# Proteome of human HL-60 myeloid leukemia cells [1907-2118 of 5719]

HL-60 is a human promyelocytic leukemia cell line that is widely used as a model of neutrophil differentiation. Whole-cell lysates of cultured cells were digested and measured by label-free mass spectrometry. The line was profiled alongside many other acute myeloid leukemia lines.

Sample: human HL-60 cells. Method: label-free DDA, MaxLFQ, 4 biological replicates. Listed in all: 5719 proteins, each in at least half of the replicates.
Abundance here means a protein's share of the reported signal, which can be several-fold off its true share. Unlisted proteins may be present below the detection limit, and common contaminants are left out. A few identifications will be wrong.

| rank | symbol | share (ppm) | detected in |
| --- | --- | --- | --- |
| 1907 | DDX10 | 72 | 4/4 |
| 1908 | CTSS | 72 | 4/4 |
| 1909 | PSMB6 | 72 | 4/4 |
| 1910 | RRP9 | 72 | 4/4 |
| 1911 | NXF1 | 72 | 4/4 |
| 1912 | AP2M1 | 72 | 4/4 |
| 1913 | GPT2 | 72 | 4/4 |
| 1914 | MYCBP | 72 | 4/4 |
| 1915 | TUBGCP2 | 71 | 4/4 |
| 1916 | ATG7 | 71 | 4/4 |
| 1917 | COQ9 | 71 | 4/4 |
| 1918 | DIAPH2 | 71 | 4/4 |
| 1919 | GMDS | 71 | 4/4 |
| 1920 | TIMM21 | 71 | 4/4 |
| 1921 | PSMG1 | 71 | 4/4 |
| 1922 | ARPC5L | 71 | 4/4 |
| 1923 | IK | 71 | 4/4 |
| 1924 | YTHDF2 | 71 | 4/4 |
| 1925 | ATP6V1E1 | 71 | 4/4 |
| 1926 | TIMM8B | 71 | 4/4 |
| 1927 | NDUFAF3 | 71 | 4/4 |
| 1928 | RMC1 | 71 | 4/4 |
| 1929 | IREB2 | 71 | 3/4 |
| 1930 | MTAP | 70 | 4/4 |
| 1931 | DPM1 | 70 | 4/4 |
| 1932 | PPP1CB | 70 | 4/4 |
| 1933 | CAPNS1 | 70 | 4/4 |
| 1934 | ZMYM2 | 70 | 4/4 |
| 1935 | ROCK2 | 70 | 4/4 |
| 1936 | PTPN1 | 70 | 4/4 |
| 1937 | DNPEP | 70 | 4/4 |
| 1938 | CDK12 | 70 | 4/4 |
| 1939 | NELFA | 70 | 4/4 |
| 1940 | H1-4 | 70 | 3/4 |
| 1941 | PMVK | 70 | 4/4 |
| 1942 | DCK | 70 | 4/4 |
| 1943 | CBFB | 70 | 4/4 |
| 1944 | MRPL14 | 69 | 4/4 |
| 1945 | CENPF | 69 | 4/4 |
| 1946 | TUBGCP3 | 69 | 4/4 |
| 1947 | GTPBP1 | 69 | 4/4 |
| 1948 | ZFR | 69 | 4/4 |
| 1949 | GPS1 | 69 | 4/4 |
| 1950 | MTOR | 69 | 4/4 |
| 1951 | SNX6 | 69 | 4/4 |
| 1952 | GNB2 | 69 | 4/4 |
| 1953 | SLFN11 | 69 | 4/4 |
| 1954 | CARHSP1 | 69 | 4/4 |
| 1955 | UTP18 | 69 | 4/4 |
| 1956 | EXOC2 | 69 | 4/4 |
| 1957 | STK4 | 69 | 4/4 |
| 1958 | GALNT1 | 69 | 4/4 |
| 1959 | PGLS | 69 | 4/4 |
| 1960 | WDR74 | 69 | 4/4 |
| 1961 | MAPRE2 | 69 | 4/4 |
| 1962 | PPP1R8 | 69 | 4/4 |
| 1963 | IRF2BP1 | 69 | 4/4 |
| 1964 | CLCC1 | 69 | 4/4 |
| 1965 | LPCAT1 | 68 | 4/4 |
| 1966 | RNMT | 68 | 4/4 |
| 1967 | SEC23IP | 68 | 4/4 |
| 1968 | KIFC1 | 68 | 4/4 |
| 1969 | TRMT2A | 68 | 4/4 |
| 1970 | HACL1 | 68 | 4/4 |
| 1971 | LAMTOR5 | 68 | 4/4 |
| 1972 | ARID1A | 68 | 4/4 |
| 1973 | PCNP | 68 | 4/4 |
| 1974 | PFDN1 | 68 | 4/4 |
| 1975 | LAMTOR1 | 68 | 4/4 |
| 1976 | ABHD14B | 68 | 4/4 |
| 1977 | PDGFRB | 68 | 2/4 |
| 1978 | ASH2L | 68 | 4/4 |
| 1979 | DBN1 | 68 | 4/4 |
| 1980 | PPP1R7 | 68 | 4/4 |
| 1981 | EXOC3 | 68 | 4/4 |
| 1982 | SRSF5 | 68 | 4/4 |
| 1983 | GIT2 | 68 | 4/4 |
| 1984 | GOLGA3 | 68 | 4/4 |
| 1985 | UBL5 | 68 | 4/4 |
| 1986 | NDC1 | 67 | 4/4 |
| 1987 | GNA13 | 67 | 4/4 |
| 1988 | NUP58 | 67 | 4/4 |
| 1989 | YTHDF3 | 67 | 4/4 |
| 1990 | UFM1 | 67 | 4/4 |
| 1991 | UTP14A | 67 | 4/4 |
| 1992 | GALNT7 | 67 | 4/4 |
| 1993 | NDUFA6 | 67 | 4/4 |
| 1994 | EIF2A | 67 | 4/4 |
| 1995 | ETHE1 | 67 | 4/4 |
| 1996 | NUDT5 | 67 | 4/4 |
| 1997 | COPS3 | 67 | 4/4 |
| 1998 | SLC7A5 | 67 | 4/4 |
| 1999 | DNAJC2 | 67 | 4/4 |
| 2000 | CRKL | 67 | 4/4 |
| 2001 | MRPL23 | 67 | 4/4 |
| 2002 | GOLGB1 | 67 | 4/4 |
| 2003 | GBE1 | 67 | 4/4 |
| 2004 | ASAH1 | 67 | 4/4 |
| 2005 | TSR1 | 67 | 4/4 |
| 2006 | ACTR1A | 67 | 4/4 |
| 2007 | CRNKL1 | 67 | 4/4 |
| 2008 | PPIG | 67 | 4/4 |
| 2009 | PYGB | 67 | 4/4 |
| 2010 | NUDT1 | 67 | 4/4 |
| 2011 | MRPL2 | 67 | 4/4 |
| 2012 | NPTN | 67 | 4/4 |
| 2013 | NUCKS1 | 67 | 4/4 |
| 2014 | NAXE | 67 | 4/4 |
| 2015 | SNRPC | 67 | 4/4 |
| 2016 | CD59 | 67 | 4/4 |
| 2017 | MTA1 | 66 | 4/4 |
| 2018 | KIF4A | 66 | 4/4 |
| 2019 | DNAJC9 | 66 | 4/4 |
| 2020 | KPNA6 | 66 | 4/4 |
| 2021 | METTL13 | 66 | 4/4 |
| 2022 | PKN1 | 66 | 4/4 |
| 2023 | UBXN4 | 66 | 4/4 |
| 2024 | CCDC51 | 66 | 4/4 |
| 2025 | RBM10 | 66 | 4/4 |
| 2026 | CNN2 | 66 | 4/4 |
| 2027 | TRIP6 | 66 | 4/4 |
| 2028 | GGT1 | 66 | 4/4 |
| 2029 | ZPR1 | 66 | 4/4 |
| 2030 | DOCK11 | 66 | 4/4 |
| 2031 | NDUFA2 | 65 | 4/4 |
| 2032 | CA2 | 65 | 4/4 |
| 2033 | CPOX | 65 | 4/4 |
| 2034 | DDX42 | 65 | 4/4 |
| 2035 | DDX52 | 65 | 4/4 |
| 2036 | SLC39A7 | 65 | 4/4 |
| 2037 | SEC11C | 65 | 4/4 |
| 2038 | KRR1 | 65 | 4/4 |
| 2039 | PAFAH1B2 | 65 | 4/4 |
| 2040 | NDUFC2/NDUFC2-KCTD14 | 65 | 4/4 |
| 2041 | DGKZ | 65 | 4/4 |
| 2042 | NLN | 65 | 4/4 |
| 2043 | MAPK14 | 65 | 4/4 |
| 2044 | NCAPH | 65 | 4/4 |
| 2045 | ERGIC3 | 65 | 4/4 |
| 2046 | KEAP1 | 65 | 4/4 |
| 2047 | RLIG1 | 65 | 4/4 |
| 2048 | PDK1 | 64 | 4/4 |
| 2049 | SCYL1 | 64 | 4/4 |
| 2050 | GNS | 64 | 4/4 |
| 2051 | MOB1A | 64 | 4/4 |
| 2052 | CDC73 | 64 | 4/4 |
| 2053 | IKZF1 | 64 | 4/4 |
| 2054 | GTPBP10 | 64 | 4/4 |
| 2055 | FANCD2 | 64 | 4/4 |
| 2056 | TFB2M | 64 | 4/4 |
| 2057 | MRPL57 | 64 | 4/4 |
| 2058 | HPCAL1 | 64 | 4/4 |
| 2059 | NAE1 | 64 | 4/4 |
| 2060 | PRIM2 | 64 | 4/4 |
| 2061 | S100P | 64 | 4/4 |
| 2062 | NDUFB5 | 64 | 4/4 |
| 2063 | HSPA14 | 64 | 4/4 |
| 2064 | ZC3H11A | 64 | 4/4 |
| 2065 | GINS3 | 64 | 4/4 |
| 2066 | CWC27 | 64 | 4/4 |
| 2067 | ATAD3B | 64 | 4/4 |
| 2068 | RBM26 | 64 | 4/4 |
| 2069 | OGFOD1 | 63 | 4/4 |
| 2070 | RNASEH2C | 63 | 4/4 |
| 2071 | CRTAP | 63 | 4/4 |
| 2072 | MRRF | 63 | 4/4 |
| 2073 | CUL2 | 63 | 4/4 |
| 2074 | FAR1 | 63 | 4/4 |
| 2075 | XRCC1 | 63 | 4/4 |
| 2076 | RDH14 | 63 | 4/4 |
| 2077 | EIF2B5 | 63 | 4/4 |
| 2078 | POLE | 63 | 4/4 |
| 2079 | UTP15 | 63 | 4/4 |
| 2080 | MATK | 63 | 4/4 |
| 2081 | SH3KBP1 | 63 | 4/4 |
| 2082 | MTPAP | 63 | 4/4 |
| 2083 | TAP1 | 63 | 4/4 |
| 2084 | EML4 | 63 | 4/4 |
| 2085 | CCDC124 | 63 | 4/4 |
| 2086 | ACADSB | 63 | 4/4 |
| 2087 | RIC8A | 63 | 4/4 |
| 2088 | GOLPH3 | 63 | 4/4 |
| 2089 | PPM1A | 62 | 4/4 |
| 2090 | RNASE2 | 62 | 4/4 |
| 2091 | RELA | 62 | 4/4 |
| 2092 | PPP3R1 | 62 | 4/4 |
| 2093 | PELO | 62 | 4/4 |
| 2094 | BPNT1 | 62 | 4/4 |
| 2095 | TM9SF4 | 62 | 4/4 |
| 2096 | JAGN1 | 62 | 4/4 |
| 2097 | ABCC4 | 62 | 4/4 |
| 2098 | ARFGAP2 | 62 | 4/4 |
| 2099 | BICD2 | 62 | 4/4 |
| 2100 | AKAP8 | 62 | 4/4 |
| 2101 | MRPL24 | 62 | 4/4 |
| 2102 | SNX2 | 62 | 4/4 |
| 2103 | POLE3 | 62 | 4/4 |
| 2104 | EIF2AK2 | 62 | 4/4 |
| 2105 | TIMM9 | 62 | 4/4 |
| 2106 | POLR1D | 62 | 4/4 |
| 2107 | HMGB3 | 62 | 4/4 |
| 2108 | BCKDHA | 62 | 4/4 |
| 2109 | NOL9 | 61 | 4/4 |
| 2110 | TFIP11 | 61 | 4/4 |
| 2111 | FADS2 | 61 | 4/4 |
| 2112 | ATP6AP2 | 61 | 4/4 |
| 2113 | MAP2K1 | 61 | 4/4 |
| 2114 | DSC2 | 61 | 4/4 |
| 2115 | GTF2F1 | 61 | 4/4 |
| 2116 | VAPB | 61 | 4/4 |
| 2117 | PCYOX1 | 61 | 4/4 |
| 2118 | UCK2 | 61 | 4/4 |